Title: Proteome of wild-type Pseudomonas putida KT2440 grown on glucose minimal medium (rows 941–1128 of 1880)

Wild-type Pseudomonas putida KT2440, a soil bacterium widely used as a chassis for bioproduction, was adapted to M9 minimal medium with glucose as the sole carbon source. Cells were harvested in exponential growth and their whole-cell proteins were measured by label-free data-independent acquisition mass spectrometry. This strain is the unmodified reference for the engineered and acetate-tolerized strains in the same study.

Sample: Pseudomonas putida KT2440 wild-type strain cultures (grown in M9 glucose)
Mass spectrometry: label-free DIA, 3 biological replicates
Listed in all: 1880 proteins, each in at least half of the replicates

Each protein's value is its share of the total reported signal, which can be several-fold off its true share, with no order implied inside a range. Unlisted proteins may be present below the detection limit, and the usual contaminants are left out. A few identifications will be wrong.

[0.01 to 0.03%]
algN – Sigma factor algU regulatory protein AlgN
algT – RNA polymerase sigma factor
apeB – Probable M18 family aminopeptidase 2
argC2 – N-acetyl-gamma-glutamyl-phosphate reductase 2
aroQ1 – 3-dehydroquinate dehydratase 1
bioD – ATP-dependent dethiobiotin synthetase BioD
cadA-2 – Cadmium translocating P-type ATPase
ccmE – Cytochrome c-type biogenesis protein CcmE
codA – Cytosine deaminase
copB – Copper resistance protein B
csrA – Translational regulator CsrA
cstA – Carbon starvation protein CstA
cyaY – Iron-sulfur cluster assembly protein CyaY
cysE – Serine O-acetyltransferase
cysP – Sulfate ABC transporter, periplasmic sulfate-binding protein
dapE – Succinyl-diaminopimelate desuccinylase
dut – Deoxyuridine 5'-triphosphate nucleotidohydrolase
fkpB – Peptidyl-prolyl cis-trans isomerase
fleN – Site-determining protein
fliN – Flagellar motor switch protein FliN
fusB – Elongation factor G 2
gcvH2 – Glycine cleavage system H protein 2
glgP – Alpha-1,4 glucan phosphorylase
glpR – Glycerol-3-phosphate regulon repressor
gmhB – D-glycero-beta-D-manno-heptose-1,7-bisphosphate 7-phosphatase
hemC – Porphobilinogen deaminase
hmp – Flavohemoprotein
hupA – DNA-binding protein HU-alpha
ihfA – Integration host factor subunit alpha
ilvA-1 – L-threonine dehydratase
kdsA2 – 2-dehydro-3-deoxyphosphooctonate aldolase 2
lolD – Lipoprotein-releasing system ATP-binding protein LolD
malQ – 4-alpha-glucanotransferase
mcpG – Methyl-accepting chemotaxis protein McpG
metN1 – Methionine import ATP-binding protein MetN 1
metXS – Homoserine O-succinyltransferase
miaA – tRNA dimethylallyltransferase
mioC – MioC protein
mmsB – 3-hydroxyisobutyrate dehydrogenase
mqo3 – Probable malate:quinone oxidoreductase 3
panB – 3-methyl-2-oxobutanoate hydroxymethyltransferase
petB – Cytochrome b
phoQ – Histidine kinase
PP_0002 – Uncharacterized protein PP_0002
PP_0140 – Mce/MlaD domain-containing protein
PP_0202 – CBS domain protein
PP_0382 – Carbon-nitrogen hydrolase family protein
PP_0396 – UPF0229 protein PP_0396
PP_0411 – Polyamine-transporting ATPase
PP_0584 – Methyl-accepting chemotaxis transducer
PP_0592 – Oxidoreductase, short chain dehydrogenase/reductase family
PP_0773 – OmpA family protein
PP_0824 – Phosphate ABC transporter, periplasmic phosphate-binding protein, putative
PP_0859 – Carbon-nitrogen hydrolase family protein
PP_0893 – ThiJ/PfpI family protein
PP_0939 – Carbon-nitrogen hydrolase family protein
PP_0973 – Nucleoid-associated protein PP_0973
PP_0982 – Lipopolysaccharide export system permease protein LptF
PP_1068 – Amino acid ABC transporter, ATP-binding protein
PP_1104 – AotO-related protein
PP_1235 – AhpC/TSA family protein
PP_1261 – D-isomer specific 2-hydroxyacid dehydrogenase family protein
PP_1302 – GTP cyclohydrolase 1 type 2 homolog
PP_1475 – CAIB/BAIF family protein
PP_1646 – Thioredoxin, putative
PP_1663 – Dehydrogenase
PP_1726 – ABC transporter, periplasmic binding protein
PP_1866 – Phospho-2-dehydro-3-deoxyheptonate aldolase, class II
PP_1893 – Acyl-CoA dehydrogenase, putative
PP_1894 – Glutathione S-transferase family protein
PP_1910 – Large ribosomal RNA subunit accumulation protein YceD
PP_2081 – Putative phosphoenolpyruvate synthase regulatory protein
PP_2129 – MOSC domain-containing protein
PP_2189 – DUF883 domain-containing protein
PP_2220 – C4-type zinc finger protein, DksA/TraR family
PP_2337 – Aconitate isomerase
PP_2396 – DUF4174 domain-containing protein
PP_2432 – Oxygen-insensitive NAD(P)H nitroreductase
PP_2486 – NADH-dependent flavin oxidoreductase, Oye family
PP_2487 – Aldehyde dehydrogenase family protein
PP_2601 – Transcriptional regulator, IclR family
PP_2867 – Pyridine nucleotide-disulphide oxidoreductase family protein
PP_3100 – Type VI secretion protein
PP_3107 – DUF1795 domain-containing protein
PP_3157 – Inositol monophosphatase family protein
PP_3186 – Transcriptional activator, putative
PP_3232 – Acetyltransferase, GNAT family
PP_3288 – Universal stress protein family
PP_3415 – Transcriptional regulator, LacI family
PP_3497 – Peptidase, U32 family
PP_3558 – Amino acid transporter, periplasmic amino acid-binding protein, putative
PP_3603 – Transcriptional regulator, GntR family
PP_3638 – Acyl-CoA dehydrogenase, putative
PP_3742 – Glutathione S-transferase family protein
PP_3768 – Shikimate 5-dehydrogenase/quinate 5-dehydrogenase family protein
PP_3804 – Metal ABC transporter substrate-binding protein
PP_3806 – Hydrolase, isochorismatase family
PP_3957 – Choline/carnitine/betaine transporter family protein
PP_4054 – DUF2934 domain-containing protein
PP_4221 – Non-ribosomal peptide synthetase
PP_4277 – Transcriptional regulator, GntR family
PP_4563 – S1 motif domain-containing protein
PP_4669 – OmpA family protein
PP_4770 – DUF2076 domain-containing protein
PP_4849 – DnaK protein, putative
PP_4870 – Azurin
PP_4910 – Histidine kinase
PP_4939 – Glycosyltransferase family 2 protein
PP_4950 – Metalloprotease TldD/E C-terminal domain-containing protein
PP_5229 – DUF484 family protein
PP_5378 – Cytochrome c family protein
queA – S-adenosylmethionine:tRNA ribosyltransferase-isomerase
rimP – Ribosome maturation factor RimP
rlmE – Ribosomal RNA large subunit methyltransferase E
rlmJ – Ribosomal RNA large subunit methyltransferase J
rnd – Ribonuclease D
rnk – Nucleoside diphosphate kinase regulator
rph – Ribonuclease PH
rpmE – Large ribosomal subunit protein bL31
rsmC – Ribosomal RNA small subunit methyltransferase C
rsmG – Ribosomal RNA small subunit methyltransferase G
secF – Protein-export membrane protein SecF
sspA – Stringent starvation protein A
ssuD – Alkanesulfonate monooxygenase
tauD – Alpha-ketoglutarate-dependent taurine dioxygenase
thiD – Phosphomethylpyrimidine kinase
thiO – Glycine oxidase
thyA – Thymidylate synthase
trmB – tRNA (guanine-N(7)-)-methyltransferase
trmJ – tRNA (cytidine/uridine-2'-O-)-methyltransferase TrmJ
ttg2A – Toluene tolerance ABC efflux transporter, ATP-binding protein

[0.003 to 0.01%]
astE – Succinylglutamate desuccinylase
bioF – 8-amino-7-oxononanoate synthase
cobL – Precorrin-6Y C5,15-methyltransferase (Decarboxylating)
cpoB – Cell division coordinator CpoB
cysM – Cysteine synthase
darP – Dual-action ribosomal maturation protein DarP
dppD – Dipeptide ABC transporter, ATP-binding protein
eco – Ecotin
estB – Carboxylesterase
exbB – Ferric siderophore transport system protein ExbB
exbD – Ferric siderophore transport system, inner membrane protein ExbD
iscA – Iron-binding protein IscA
minE – Cell division topological specificity factor
nlpD – Lipoprotein NlpD
nudC – NAD-capped RNA hydrolase NudC
pepP – Aminopeptidase P II
pilH – Type IV pili response regulator PilH
PP_0116 – Lipoprotein, putative
PP_0127 – Thiol:disulfide interchange protein
PP_0283 – Amino acid ABC transporter, ATP-binding protein
PP_0395 – Type IV piliation protein
PP_0423 – BPL/LPL catalytic domain-containing protein
PP_0501 – NAD-dependent epimerase/dehydratase family protein
PP_0742 – Renalase
PP_0747 – Hypoxanthine phosphoribosyltransferase, putative
PP_0841 – Rrf2 family protein
PP_0868 – Glycine betaine/carnitine/choline ABC transporter, ATP-binding protein, putative
PP_0891 – Lipid/polyisoprenoid-binding YceI-like domain-containing protein
PP_1131 – Outer membrane lipoprotein, putative
PP_1143 – 3-hydroxyisobutyrate dehydrogenase family protein
PP_1476 – YaeQ family protein
PP_1481 – Betaine aldehyde dehydrogenase, putative
PP_1510 – Carboxyvinyl-carboxyphosphonate phosphorylmutase, putative
PP_1657 – MazG family protein
PP_1838 – Sulfatase N-terminal domain-containing protein
PP_1987 – Methlytransferase, UbiE/COQ5 family
PP_2052 – Hydrolase, haloacid dehalogenase-like family
PP_2223 – Uncharacterized protein
PP_2258 – Sensory box protein
PP_2379 – Sco1/SenC family protein
PP_2444 – Transcriptional regulator, LysR family
PP_2488 – Succinic-semialdehyde dehydrogenase, putative
PP_2550 – Probable transcriptional regulatory protein PP_2550
PP_4018 – Acetyltransferase, GNAT family
PP_4938 – Glycosyl transferase, putative
PP_4961 – Lipoprotein, putative
PP_5113 – Predicted Zn-dependent peptidases
PP_5153 – Fumarylacetoacetate hydrolase family protein
PP_5165 – Lipoprotein, putative
PP_5273 – Oxidoreductase, putative
PP_5331 – Long-chain acyl-CoA thioester hydrolase family protein
PP_5365 – Cyclopropane-fatty-acyl-phospholipid synthase, putative
ribE-1 – Riboflavin synthase, alpha subunit
ribF – Riboflavin biosynthesis protein
sspB – Stringent starvation protein B
thiI – tRNA sulfurtransferase
ubiF – 2-octaprenyl-3-methyl-6-methoxy-1,4-benzoquinol hydroxylase